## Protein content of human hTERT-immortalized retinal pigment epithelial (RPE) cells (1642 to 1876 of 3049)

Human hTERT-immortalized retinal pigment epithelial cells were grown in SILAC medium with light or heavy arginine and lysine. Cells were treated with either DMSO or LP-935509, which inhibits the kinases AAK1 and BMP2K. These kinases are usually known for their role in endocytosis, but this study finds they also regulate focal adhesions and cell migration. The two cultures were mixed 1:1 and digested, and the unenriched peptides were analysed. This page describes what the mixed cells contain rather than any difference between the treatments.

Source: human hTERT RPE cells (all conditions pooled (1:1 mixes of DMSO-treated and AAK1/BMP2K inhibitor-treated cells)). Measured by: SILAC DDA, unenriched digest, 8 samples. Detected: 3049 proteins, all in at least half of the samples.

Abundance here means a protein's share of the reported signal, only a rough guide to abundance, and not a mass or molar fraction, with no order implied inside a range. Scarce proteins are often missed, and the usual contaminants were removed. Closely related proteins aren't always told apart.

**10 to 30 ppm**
ABHD10 (Palmitoyl-protein thioesterase ABHD10, mitochondrial); ABR (Active breakpoint cluster region-related protein); ACACA (Acetyl-CoA carboxylase 1); ACBD3 (Golgi resident protein GCP60); ACOX1 (Peroxisomal acyl-coenzyme A oxidase 1); ACTR1B (Beta-centractin); ADD1 (Alpha-adducin); ADI1 (Acireductone dioxygenase); AGFG1 (Arf-GAP domain and FG repeat-containing protein 1); AHCYL1 (S-adenosylhomocysteine hydrolase-like protein 1); ALDH16A1 (Aldehyde dehydrogenase family 16 member A1); ALDH1B1 (Aldehyde dehydrogenase X, mitochondrial); AP2S1 (AP-2 complex subunit sigma); ARF5 (ADP-ribosylation factor 5); ARFGAP3 (ADP-ribosylation factor GTPase-activating protein 3); ARHGAP17 (Rho GTPase-activating protein 17); ARHGEF1 (Rho guanine nucleotide exchange factor 1); ARL2 (ADP-ribosylation factor-like protein 2); ARPP19 (cAMP-regulated phosphoprotein 19); ASCC2 (Activating signal cointegrator 1 complex subunit 2); ASH1L (Histone-lysine N-methyltransferase ASH1L); BOP1 (Ribosome biogenesis protein BOP1); BRD3 (Bromodomain-containing protein 3); BRD9 (Bromodomain-containing protein 9); BRK1 (Protein BRICK1).
BUD31 (Protein BUD31 homolog); BYSL (Bystin); CCDC47 (PAT complex subunit CCDC47); CDK5RAP3 (CDK5 regulatory subunit-associated protein 3); CHCHD2 (Coiled-coil-helix-coiled-coil-helix domain-containing protein 2); CHCHD3 (MICOS complex subunit MIC19); CIAO2B (Cytosolic iron-sulfur assembly component 2B); CLINT1 (Clathrin interactor 1); CLNS1A (Methylosome subunit pICln); CLTB (Clathrin light chain B); CLUH (Clustered mitochondria protein homolog); CNOT1 (CCR4-NOT transcription complex subunit 1); COMMD8 (COMM domain-containing protein 8); COX6C (Cytochrome c oxidase subunit 6C); CRK (Adapter molecule crk); CSTF1 (Cleavage stimulation factor subunit 1); CTBP1 (C-terminal-binding protein 1); CUL3 (Cullin-3); CUL4A (Cullin-4A); CYP51A1 (Lanosterol 14-alpha demethylase); DAD1 (Dolichyl-diphosphooligosaccharide--protein glycosyltransferase subunit DAD1); DCPS (m7GpppX diphosphatase); DCTN4 (Dynactin subunit 4); DCTPP1 (dCTP pyrophosphatase 1); DENR (Density-regulated protein).
DERA (Deoxyribose-phosphate aldolase); DFFA (DNA fragmentation factor subunit alpha); DIABLO (Diablo IAP-binding mitochondrial protein); DNAJC13 (DnaJ homolog subfamily C member 13); DNAJC3 (DnaJ homolog subfamily C member 3); DNPEP (Aspartyl aminopeptidase); ECHDC1 (Ethylmalonyl-CoA decarboxylase); EIF2B3 (Translation initiation factor eIF2B subunit gamma); EIF4EBP1 (Eukaryotic translation initiation factor 4E-binding protein 1); EMD (Emerin); ENSA (Alpha-endosulfine); ENY2 (Transcription and mRNA export factor ENY2); EPN1 (Epsin-1); EPPK1 (Epiplakin); EPS8 (Epidermal growth factor receptor kinase substrate 8); F3 (Tissue factor); FAM3C (Protein FAM3C); FGFR1 (Fibroblast growth factor receptor 1); FHIP2A (FHF complex subunit HOOK interacting protein 2A); FIP1L1 (Pre-mRNA 3'-end-processing factor FIP1); FKBP8 (Peptidyl-prolyl cis-trans isomerase FKBP8); FNTA (Protein farnesyltransferase/geranylgeranyltransferase type-1 subunit alpha); FXR2 (RNA-binding protein FXR2); GAK (Cyclin-G-associated kinase); GATD3 (Glutamine amidotransferase-like class 1 domain-containing protein 3, mitochondrial).
GCLM (Glutamate--cysteine ligase regulatory subunit); GIGYF2 (GRB10-interacting GYF protein 2); GLG1 (Golgi apparatus protein 1); GLTP (Glycolipid transfer protein); GNA11 (Guanine nucleotide-binding protein subunit alpha-11); GOLGA3 (Golgin subfamily A member 3); GOLPH3 (Golgi phosphoprotein 3); GPNMB (Transmembrane glycoprotein NMB); GPX8 (Probable glutathione peroxidase 8); GSTK1 (Glutathione S-transferase kappa 1); GSTT2B (Glutathione S-transferase theta-2B); GTF2F1 (General transcription factor IIF subunit 1); GYG1 (Glycogenin-1); GYS1 (Glycogen [starch] synthase, muscle); HEXIM1 (Protein HEXIM1); HINT2 (Adenosine 5'-monophosphoramidase HINT2); HLA-C (HLA class I histocompatibility antigen, C alpha chain); HMGB3 (High mobility group protein B3); HOOK3 (Protein Hook homolog 3); HSD17B12 (Very-long-chain 3-oxoacyl-CoA reductase); IAH1 (Isoamyl acetate-hydrolyzing esterase 1 homolog); IDH3B (Isocitrate dehydrogenase [NAD] subunit beta, mitochondrial); KIF23 (Kinesin-like protein KIF23); LETM1 (Mitochondrial proton/calcium exchanger protein); LOX (Protein-lysine 6-oxidase).
LPP (Lipoma-preferred partner); LSM1 (U6 snRNA-associated Sm-like protein LSm1); LSM4 (U6 snRNA-associated Sm-like protein LSm4); MAD2L1 (Mitotic spindle assembly checkpoint protein MAD2A); MAP7D1 (MAP7 domain-containing protein 1); MARCKSL1 (MARCKS-related protein); MAVS (Mitochondrial antiviral-signaling protein); MBOAT7 (Membrane-bound acylglycerophosphatidylinositol O-acyltransferase MBOAT7); MINPP1 (Multiple inositol polyphosphate phosphatase 1); MLH1 (DNA mismatch repair protein Mlh1); MRPL13 (Large ribosomal subunit protein uL13m); MRPL19 (Large ribosomal subunit protein bL19m); MRPL4 (Large ribosomal subunit protein uL4m); MRPL44 (Large ribosomal subunit protein mL44); MRPL49 (Large ribosomal subunit protein mL49); MTHFD1L (Monofunctional C1-tetrahydrofolate synthase, mitochondrial); MTMR12 (Myotubularin-related protein 12); MYO1B (Unconventional myosin-Ib); MYO6 (Unconventional myosin-VI); NAE1 (NEDD8-activating enzyme E1 regulatory subunit); NCLN (BOS complex subunit NCLN); NDUFA8 (NADH dehydrogenase [ubiquinone] 1 alpha subcomplex subunit 8); NDUFV2 (NADH dehydrogenase [ubiquinone] flavoprotein 2, mitochondrial); NHERF2 (Na(+)/H(+) exchange regulatory cofactor NHE-RF2); NIFK (MKI67 FHA domain-interacting nucleolar phosphoprotein).
NIPSNAP3A (Protein NipSnap homolog 3A); NLN (Neurolysin, mitochondrial); NOC2L (Nucleolar complex protein 2 homolog); NOC4L (Nucleolar complex protein 4 homolog); NOL6 (Nucleolar protein 6); NOSIP (Nitric oxide synthase-interacting protein); NT5DC2 (5'-nucleotidase domain-containing protein 2); NUBP2 (Cytosolic Fe-S cluster assembly factor NUBP2); NUCKS1 (Nuclear ubiquitous casein and cyclin-dependent kinase substrate 1); NUDCD1 (NudC domain-containing protein 1); NUDT2 (Bis(5'-nucleosyl)-tetraphosphatase [asymmetrical]); NUFIP2 (FMR1-interacting protein NUFIP2); NUP214 (Nuclear pore complex protein Nup214); NUP37 (Nucleoporin Nup37); NUP98 (Nuclear pore complex protein Nup98-Nup96); OPA1 (Dynamin-like GTPase OPA1, mitochondrial); OSTF1 (Osteoclast-stimulating factor 1); PAK4 (Serine/threonine-protein kinase PAK 4); PARP4 (Protein mono-ADP-ribosyltransferase PARP4); PCNP (PEST proteolytic signal-containing nuclear protein); PCYT1A (Choline-phosphate cytidylyltransferase A); PDE12 (2',5'-phosphodiesterase 12); PEF1 (Peflin); PFDN4 (Prefoldin subunit 4); PHF5A (PHD finger-like domain-containing protein 5A).
PITPNA (Phosphatidylinositol transfer protein alpha isoform); PKN1 (Serine/threonine-protein kinase N1); PLCB3 (1-phosphatidylinositol 4,5-bisphosphate phosphodiesterase beta-3); PLXNB2 (Plexin-B2); POGLUT3 (Protein O-glucosyltransferase 3); POLDIP2 (Polymerase delta-interacting protein 2); POLE3 (DNA polymerase epsilon subunit 3); PON2 (Serum paraoxonase/arylesterase 2); POP1 (Ribonucleases P/MRP protein subunit POP1); PPFIBP1 (Liprin-beta-1); PPP2R1B (Serine/threonine-protein phosphatase 2A 65 kDa regulatory subunit A beta isoform); PPP2R5D (Serine/threonine-protein phosphatase 2A 56 kDa regulatory subunit delta isoform); PPP4C (Serine/threonine-protein phosphatase 4 catalytic subunit); PPP6R3 (Serine/threonine-protein phosphatase 6 regulatory subunit 3); PRKAG1 (5'-AMP-activated protein kinase subunit gamma-1); PRPF31 (U4/U6 small nuclear ribonucleoprotein Prp31); PRPSAP2 (Phosphoribosyl pyrophosphate synthase-associated protein 2); PRRC2A (Protein PRRC2A); PSMD5 (26S proteasome non-ATPase regulatory subunit 5); PTRHD1 (Putative peptidyl-tRNA hydrolase PTRHD1); PTTG1IP (Pituitary tumor-transforming gene 1 protein-interacting protein); PURA (Transcriptional activator protein Pur-alpha); PYCR1 (Pyrroline-5-carboxylate reductase 1, mitochondrial); RAB18 (Ras-related protein Rab-18); RAD50 (DNA repair protein RAD50).
RANBP3 (Ran-binding protein 3); RAPH1 (Ras-associated and pleckstrin homology domains-containing protein 1); RBM28 (RNA-binding protein 28); RBX1 (E3 ubiquitin-protein ligase RBX1); RFC3 (Replication factor C subunit 3); RPF2 (Ribosome production factor 2 homolog); RRAS2 (Ras-related protein R-Ras2); RTN3 (Reticulon-3); SAP18 (Histone deacetylase complex subunit SAP18); SCAMP3 (Secretory carrier-associated membrane protein 3); SDC1 (Syndecan-1); SDHB (Succinate dehydrogenase [ubiquinone] iron-sulfur subunit, mitochondrial); SEH1L (Nucleoporin SEH1); SF3B5 (Splicing factor 3B subunit 5); SLC4A7 (Sodium bicarbonate cotransporter 3); SLC7A5 (Large neutral amino acids transporter small subunit 1); SNCA (Alpha-synuclein); SNX6 (Sorting nexin-6); SON (Protein SON); SP100 (Nuclear autoantigen Sp-100); SPARC (SPARC); SPATS2L (SPATS2-like protein); SPR (Sepiapterin reductase); SQOR (Sulfide:quinone oxidoreductase, mitochondrial); SRP19 (Signal recognition particle 19 kDa protein).
STAT6 (Signal transducer and activator of transcription 6); STT3B (Dolichyl-diphosphooligosaccharide--protein glycosyltransferase subunit STT3B); SUPT5H (Transcription elongation factor SPT5); SWAP70 (Switch-associated protein 70); TBC1D15 (TBC1 domain family member 15); TBC1D2 (TBC1 domain family member 2A); TBCE (Tubulin-specific chaperone E); TBL1XR1 (F-box-like/WD repeat-containing protein TBL1XR1); TBRG4 (FAST kinase domain-containing protein 4); TES (Testin); TIMM9 (Mitochondrial import inner membrane translocase subunit Tim9); TJP2 (Tight junction protein 2); TM9SF2 (Transmembrane 9 superfamily member 2); TM9SF3 (Transmembrane 9 superfamily member 3); TMEM33 (Transmembrane protein 33); TNPO2 (Transportin-2); TRMT6 (tRNA (adenine(58)-N(1))-methyltransferase non-catalytic subunit TRM6); TRNT1 (CCA tRNA nucleotidyltransferase 1, mitochondrial); TSFM (Elongation factor Ts, mitochondrial); TSR1 (Pre-rRNA-processing protein TSR1 homolog); TXLNA (Alpha-taxilin); UBE2Z (Ubiquitin-conjugating enzyme E2 Z); UBL5 (Ubiquitin-like protein 5); UBQLN2 (Ubiquilin-2); USP11 (Ubiquitin carboxyl-terminal hydrolase 11).
USP15 (Ubiquitin carboxyl-terminal hydrolase 15); WBP11 (WW domain-binding protein 11); WDR18 (WD repeat-containing protein 18); WDR82 (WD repeat-containing protein 82); XPO5 (Exportin-5); YARS2 (Tyrosine--tRNA ligase, mitochondrial); ZC3H15 (Zinc finger CCCH domain-containing protein 15); ZC3HC1 (Zinc finger C3HC-type protein 1); ZMPSTE24 (CAAX prenyl protease 1 homolog); ZRANB2 (Zinc finger Ran-binding domain-containing protein 2).